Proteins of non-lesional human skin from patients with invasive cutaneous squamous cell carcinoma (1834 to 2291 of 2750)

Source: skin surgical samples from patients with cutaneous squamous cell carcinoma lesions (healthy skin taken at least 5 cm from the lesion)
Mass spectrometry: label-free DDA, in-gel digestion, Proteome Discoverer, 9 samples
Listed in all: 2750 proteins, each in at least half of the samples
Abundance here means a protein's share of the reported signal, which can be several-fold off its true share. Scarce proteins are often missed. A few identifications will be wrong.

rank	gene	share (ppm)	detected in
1834	TRAM1	12	9/9
1835	DGAT2	12	9/9
1836	TRA2B	12	9/9
1837	C8orf82	12	9/9
1838	SLC44A2	12	9/9
1839	CD2AP	12	9/9
1840	OSBPL8	12	9/9
1841	PCCB	11	9/9
1842	FKBP3	11	8/9
1843	KRT25	11	9/9
1844	BZW2	11	9/9
1845	ZMPSTE24	11	9/9
1846	THYN1	11	9/9
1847	NLN	11	9/9
1848	DGKA	11	9/9
1849	GCLC	11	9/9
1850	GAN	11	8/9
1851	ENTPD1	11	9/9
1852	SEC23B	11	9/9
1853	IGKV3-15	11	9/9
1854	IGHV3-49	11	9/9
1855	ASPN	11	9/9
1856	TOP1	11	9/9
1857	VTA1	11	9/9
1858	TBCB	11	9/9
1859	ERGIC1	11	9/9
1860	KRT6C	11	7/9
1861	PTK7	11	9/9
1862	DBN1	11	9/9
1863	UBA7	11	8/9
1864	DNAJC13	11	9/9
1865	GSTM5	11	9/9
1866	CTPS1	11	9/9
1867	H1-10	11	9/9
1868	HDHD2	11	9/9
1869	NAGLU	11	9/9
1870	VPS45	11	9/9
1871	RPL7L1	11	9/9
1872	EIF4A2	11	8/9
1873	SGPL1	11	9/9
1874	AHCYL1	11	9/9
1875	CLCA2	11	9/9
1876	PRPS1	11	9/9
1877	HRNR	11	9/9
1878	AGPAT1	11	9/9
1879	VKORC1L1	11	9/9
1880	MSMO1	11	7/9
1881	FERMT1	11	9/9
1882	PPP2R5E	11	9/9
1883	SPRR1B	10	9/9
1884	NCK1	10	9/9
1885	FAHD2A	10	9/9
1886	ACACA	10	9/9
1887	SORBS1	10	8/9
1888	PLXDC2	10	9/9
1889	CASK	10	9/9
1890	CP	10	9/9
1891	COL7A1	10	9/9
1892	CLDN1	10	9/9
1893	WASHC5	10	9/9
1894	LIPE	10	9/9
1895	AP1G2	10	9/9
1896	ARAP1	10	9/9
1897	CRK	10	9/9
1898	ACIN1	10	9/9
1899	ABCF1	10	9/9
1900	ALDH5A1	10	9/9
1901	PLIN2	10	5/9
1902	EXOC5	10	9/9
1903	ECHDC3	10	9/9
1904	SH3BP1	10	9/9
1905	IDH3B	10	9/9
1906	SAMM50	10	9/9
1907	COPS7A	10	9/9
1908	IKBIP	10	9/9
1909	GPC1	10	9/9
1910	PCYT1A	9.9	9/9
1911	BPNT1	9.9	9/9
1912	BBOX1	9.9	9/9
1913	CDIPT	9.9	9/9
1914	SLC7A5	9.9	9/9
1915	ENOPH1	9.8	9/9
1916	HTATIP2	9.8	9/9
1917	AP3D1	9.8	9/9
1918	FNTA	9.8	9/9
1919	UBQLN1	9.8	7/9
1920	AGPS	9.7	9/9
1921	GOLGB1	9.7	9/9
1922	GPT	9.7	9/9
1923	SNX12	9.7	9/9
1924	SKIC8	9.6	9/9
1925	LRRFIP1	9.6	9/9
1926	ATP5ME	9.6	8/9
1927	PRTN3	9.5	9/9
1928	PPP3R1	9.5	9/9
1929	TMEM167A	9.5	9/9
1930	ACADS	9.5	9/9
1931	MTREX	9.5	9/9
1932	BOP1	9.5	9/9
1933	SP140L	9.5	9/9
1934	PPT1	9.5	8/9
1935	NELFB	9.4	9/9
1936	WNK1	9.4	9/9
1937	DYNC1LI2	9.4	9/9
1938	CCDC22	9.4	9/9
1939	SCPEP1	9.4	9/9
1940	DGAT2L6	9.4	8/9
1941	PPP4C	9.4	9/9
1942	SEPTIN5	9.3	9/9
1943	MPC2	9.3	8/9
1944	MAPK14	9.3	9/9
1945	SNX27	9.3	9/9
1946	CACYBP	9.3	8/9
1947	VPS13C	9.3	9/9
1948	PRPF6	9.3	9/9
1949	SUMF2	9.2	9/9
1950	SLC25A20	9.2	9/9
1951	TMX2	9.2	9/9
1952	EMC1	9.2	9/9
1953	RBP1	9.1	9/9
1954	STXBP2	9.1	9/9
1955	CASP4	9.1	9/9
1956	GORASP2	9.1	9/9
1957	RNF213	9.1	9/9
1958	FOLR2	9.1	8/9
1959	BCLAF1	9.1	9/9
1960	NADK2	9.1	9/9
1961	CPSF7	9.1	9/9
1962	RPE	9	9/9
1963	AMDHD2	9	9/9
1964	PAPSS1	9	7/9
1965	STIM1	9	9/9
1966	A0A590UK80	9	8/9
1967	TMCO1	9	9/9
1968	SULT1A1	9	9/9
1969	PPIC	8.9	9/9
1970	AFG3L2	8.9	9/9
1971	IGKV3-7	8.9	8/9
1972	RABGGTA	8.9	9/9
1973	NHP2	8.9	9/9
1974	M6PR	8.9	9/9
1975	EMC3	8.8	9/9
1976	PRCP	8.8	9/9
1977	EXOC6B	8.8	9/9
1978	EIF5B	8.8	9/9
1979	RAB27B	8.8	9/9
1980	RCN3	8.8	7/9
1981	CUL4B	8.8	9/9
1982	DUSP23	8.8	9/9
1983	TARDBP	8.8	9/9
1984	KRT33A	8.7	6/9
1985	DPP7	8.7	9/9
1986	LSM6	8.7	9/9
1987	FKBP5	8.7	9/9
1988	TINAGL1	8.7	7/9
1989	TBC1D4	8.7	9/9
1990	AP1M1	8.7	9/9
1991	KIF13B	8.7	9/9
1992	DPM1	8.7	9/9
1993	RBBP7	8.6	9/9
1994	IDI1	8.6	9/9
1995	EPB42	8.6	7/9
1996	DDX27	8.6	9/9
1997	PFKFB2	8.6	9/9
1998	GSTT1	8.5	6/9
1999	SLK	8.5	8/9
2000	ATP6V1G1	8.5	9/9
2001	CRYBG1	8.5	7/9
2002	POTEJ	8.5	9/9
2003	CYB5R2	8.5	9/9
2004	U2SURP	8.5	9/9
2005	TMED2	8.5	9/9
2006	CLINT1	8.5	9/9
2007	IAH1	8.5	9/9
2008	CLIC2	8.5	9/9
2009	DST	8.5	9/9
2010	NUP133	8.4	9/9
2011	HDAC2	8.4	9/9
2012	RHOT1	8.4	8/9
2013	DPYD	8.4	9/9
2014	MRPL4	8.4	9/9
2015	TIMM44	8.3	9/9
2016	CRKL	8.3	9/9
2017	PTGDS	8.3	9/9
2018	SPAG9	8.3	8/9
2019	EIF2B5	8.3	9/9
2020	TMBIM1	8.3	9/9
2021	PSMD9	8.2	9/9
2022	RMDN1	8.2	9/9
2023	DDX60	8.2	9/9
2024	RRAGB	8.2	9/9
2025	OGFR	8.2	5/9
2026	EPS15L1	8.2	9/9
2027	ARHGEF1	8.2	9/9
2028	RBM25	8.2	5/9
2029	PRPSAP1	8.1	9/9
2030	SRC	8.1	9/9
2031	LAMA5	8.1	9/9
2032	CLPTM1	8.1	9/9
2033	PLCB3	8.1	9/9
2034	DAP3	8.1	9/9
2035	LPA	8.1	6/9
2036	TMEM50A	8.1	9/9
2037	RRAGC	8.1	9/9
2038	UBE2L6	8	9/9
2039	MNDA	8	8/9
2040	RTCA	8	9/9
2041	NCLN	8	9/9
2042	KPNA4	8	9/9
2043	APOO	8	9/9
2044	NT5C2	8	9/9
2045	AIMP2	8	9/9
2046	CCS	8	9/9
2047	PPP6C	8	9/9
2048	NUP160	8	9/9
2049	CTSS	7.9	9/9
2050	SLC27A4	7.9	9/9
2051	MMUT	7.9	9/9
2052	SIGLEC1	7.9	9/9
2053	NFKB1	7.9	9/9
2054	CEACAM6	7.9	9/9
2055	AP3S1	7.8	8/9
2056	PDS5A	7.8	9/9
2057	ACBD3	7.8	8/9
2058	KPRP	7.8	9/9
2059	GSPT1	7.8	9/9
2060	FAF1	7.7	7/9
2061	MICAL1	7.7	9/9
2062	ATRN	7.7	9/9
2063	PPIF	7.7	8/9
2064	DUT	7.7	9/9
2065	THUMPD1	7.7	9/9
2066	LSM8	7.7	9/9
2067	HLA-DPB1	7.6	8/9
2068	NDUFB7	7.6	9/9
2069	NQO1	7.6	6/9
2070	ALCAM	7.6	9/9
2071	PTPN11	7.5	7/9
2072	ICAM1	7.5	9/9
2073	DGKZ	7.5	9/9
2074	EIF1AX	7.5	9/9
2075	PIN1	7.4	9/9
2076	VAC14	7.4	9/9
2077	LPP	7.4	9/9
2078	PTGES2	7.4	9/9
2079	SRP72	7.4	9/9
2080	DNAJC7	7.3	8/9
2081	ABHD10	7.3	9/9
2082	HK3	7.3	6/9
2083	PURB	7.3	9/9
2084	EIF3K	7.3	8/9
2085	RBM8A	7.2	8/9
2086	NUP54	7.2	8/9
2087	COLGALT1	7.2	9/9
2088	MT-ND4	7.2	9/9
2089	ARL8A	7.2	9/9
2090	HBG1	7.2	9/9
2091	RPL9	7.2	9/9
2092	ACSBG1	7.2	7/9
2093	ZW10	7.2	9/9
2094	DDB2	7.2	9/9
2095	CCN5	7.1	9/9
2096	VPS16	7.1	8/9
2097	OPLAH	7.1	9/9
2098	MRC2	7.1	9/9
2099	DHRS7B	7.1	9/9
2100	SAMD9	7.1	9/9
2101	DHRS4	7.1	9/9
2102	SPR	7.1	9/9
2103	PSPH	7.1	9/9
2104	RDH12	7.1	7/9
2105	PRKAG1	7	9/9
2106	EXOSC4	7	9/9
2107	PMPCA	7	9/9
2108	TNPO2	7	9/9
2109	DARS2	7	9/9
2110	NUP43	6.9	9/9
2111	CBX1	6.9	9/9
2112	HLA-B	6.9	5/9
2113	EPB41	6.9	9/9
2114	FCGRT	6.8	9/9
2115	VPS50	6.8	9/9
2116	OAS2	6.8	9/9
2117	NPTN	6.8	9/9
2118	PRPSAP2	6.8	9/9
2119	XRN2	6.8	9/9
2120	STAT2	6.7	9/9
2121	THOC2	6.7	9/9
2122	NMT1	6.7	8/9
2123	PTGR2	6.7	9/9
2124	SLC44A1	6.7	9/9
2125	RAB5A	6.7	6/9
2126	HGS	6.6	9/9
2127	PECAM1	6.6	9/9
2128	MON2	6.6	9/9
2129	ARHGEF12	6.6	9/9
2130	HLA-DPA1	6.6	6/9
2131	QSOX1	6.6	9/9
2132	FGL2	6.6	8/9
2133	PTPN1	6.6	9/9
2134	KYAT3	6.6	8/9
2135	RANBP3	6.6	9/9
2136	GNL3	6.5	9/9
2137	RAD21	6.5	9/9
2138	SYNE3	6.5	9/9
2139	ACOX2	6.5	7/9
2140	KRT23	6.5	7/9
2141	VPS18	6.5	9/9
2142	HTT	6.5	9/9
2143	ATP13A1	6.5	9/9
2144	SMU1	6.5	9/9
2145	APPL2	6.5	9/9
2146	PTPN23	6.4	8/9
2147	MRPL1	6.4	8/9
2148	PI16	6.4	9/9
2149	GAPVD1	6.4	9/9
2150	ITPR3	6.3	9/9
2151	IFIT3	6.3	9/9
2152	OSBP	6.3	8/9
2153	HEATR1	6.3	9/9
2154	PHYHD1	6.3	9/9
2155	DYSF	6.3	7/9
2156	APOOL	6.3	6/9
2157	PTPRF	6.3	9/9
2158	AZU1	6.3	8/9
2159	TUBA1A	6.3	7/9
2160	TRIM21	6.2	9/9
2161	SEC24A	6.2	8/9
2162	FHL2	6.2	8/9
2163	NLRX1	6.2	9/9
2164	DNAJA3	6.2	9/9
2165	NECTIN4	6.2	8/9
2166	COL4A2	6.2	9/9
2167	ALDH18A1	6.2	8/9
2168	IGFALS	6.2	9/9
2169	ANXA8	6.1	8/9
2170	AGTRAP	6.1	9/9
2171	MTDH	6.1	7/9
2172	RFC4	6.1	6/9
2173	TP53I3	6.1	9/9
2174	RAB38	6.1	9/9
2175	TMEM164	6.1	7/9
2176	KRT33B	6	5/9
2177	EMD	6	9/9
2178	TMED7-TICAM2	6	8/9
2179	INTS11	6	9/9
2180	KRT31	6	7/9
2181	ATL2	5.9	9/9
2182	CALB2	5.9	9/9
2183	LAD1	5.9	6/9
2184	TMEM165	5.9	9/9
2185	PTX3	5.9	9/9
2186	PTGIS	5.8	9/9
2187	PLAA	5.8	8/9
2188	EXOC4	5.8	8/9
2189	MYL9	5.8	8/9
2190	IL1RN	5.8	7/9
2191	GK3	5.8	9/9
2192	CES2	5.8	8/9
2193	STAG1	5.8	9/9
2194	NDUFS8	5.8	9/9
2195	ERLIN1	5.8	9/9
2196	SPTLC1	5.8	9/9
2197	TRNT1	5.8	9/9
2198	CPT1A	5.8	9/9
2199	PTRH2	5.8	9/9
2200	TSG101	5.8	6/9
2201	GFM1	5.8	9/9
2202	UAP1L1	5.7	9/9
2203	KLK6	5.7	9/9
2204	SERBP1	5.7	8/9
2205	GGPS1	5.7	7/9
2206	LBR	5.7	9/9
2207	DNAJC5	5.7	9/9
2208	ALG5	5.7	9/9
2209	PPM1F	5.7	8/9
2210	GNL1	5.7	9/9
2211	MAP1S	5.6	9/9
2212	GALK2	5.6	9/9
2213	ATP6AP1	5.6	9/9
2214	DDI2	5.6	9/9
2215	P3H1	5.6	8/9
2216	GLYR1	5.6	9/9
2217	RHOC	5.6	7/9
2218	ELOVL1	5.6	8/9
2219	KDSR	5.6	9/9
2220	SNAPIN	5.6	9/9
2221	IGLV9-49	5.5	7/9
2222	EIF2AK2	5.5	8/9
2223	DHX30	5.5	9/9
2224	ZNF185	5.5	9/9
2225	ARFGEF1	5.5	8/9
2226	LRRC1	5.5	9/9
2227	PRPF4	5.5	9/9
2228	ACOX3	5.5	9/9
2229	CDC5L	5.5	9/9
2230	MYG1	5.5	8/9
2231	KLC1	5.5	9/9
2232	NPEPL1	5.4	9/9
2233	CCDC6	5.4	8/9
2234	PLBD2	5.4	9/9
2235	PRPS2	5.4	7/9
2236	GRN	5.4	9/9
2237	CRIP2	5.4	6/9
2238	HSD3B1	5.4	7/9
2239	ACTL6A	5.4	8/9
2240	DNAJA2	5.3	9/9
2241	SLC27A1	5.3	9/9
2242	STX7	5.3	5/9
2243	ARFIP1	5.3	7/9
2244	SLMAP	5.3	9/9
2245	BPGM	5.2	9/9
2246	CSRP2	5.2	8/9
2247	FAM114A1	5.2	8/9
2248	UGP2	5.2	9/9
2249	LARP1B	5.2	9/9
2250	DPP9	5.1	9/9
2251	TBC1D9B	5.1	9/9
2252	CPSF3	5.1	9/9
2253	VASN	5.1	9/9
2254	PAPOLA	5.1	9/9
2255	PTPRA	5.1	9/9
2256	BIN1	5.1	9/9
2257	FKBP11	5	9/9
2258	PMPCB	5	9/9
2259	SQLE	5	9/9
2260	TPMT	5	8/9
2261	NIT1	5	6/9
2262	PDP1	5	9/9
2263	IGF2R	5	9/9
2264	WDR3	5	9/9
2265	NUP88	5	9/9
2266	WBP2	4.9	7/9
2267	KLK14	4.9	8/9
2268	NTMT1	4.9	9/9
2269	NES	4.9	9/9
2270	ATP2B1	4.9	9/9
2271	BTD	4.9	9/9
2272	CROT	4.9	9/9
2273	GBF1	4.9	9/9
2274	PPP2CA	4.9	8/9
2275	MRE11	4.9	9/9
2276	DNAJC9	4.9	9/9
2277	STAU1	4.9	8/9
2278	NUP58	4.8	8/9
2279	KYNU	4.8	9/9
2280	UBXN6	4.8	9/9
2281	MMP2	4.8	9/9
2282	SRSF11	4.8	9/9
2283	EMC2	4.8	8/9
2284	RIDA	4.8	5/9
2285	TIMM50	4.8	9/9
2286	GHDC	4.8	9/9
2287	CLASP1	4.8	9/9
2288	SERPINB7	4.8	8/9
2289	USP24	4.8	9/9
2290	ISOC2	4.8	7/9
2291	ATP2A3	4.7	8/9